# ELOA (Elongin A) in Chlorocebus sabaeus [A0A0D9S889]

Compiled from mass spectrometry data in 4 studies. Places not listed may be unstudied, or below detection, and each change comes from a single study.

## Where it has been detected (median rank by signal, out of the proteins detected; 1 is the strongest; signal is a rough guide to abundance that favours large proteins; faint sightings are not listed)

Vero E6 cells	rank 2000 of 6100 (1 study)
Vero E6 cells (Chlorocebus sabaeus with Severe acute respiratory syndrome coronavirus 2)	rank 2100 of 4400 (3 studies, 2000 to 2500)
COS-7 cells	rank 3700 of 7900 (1 study)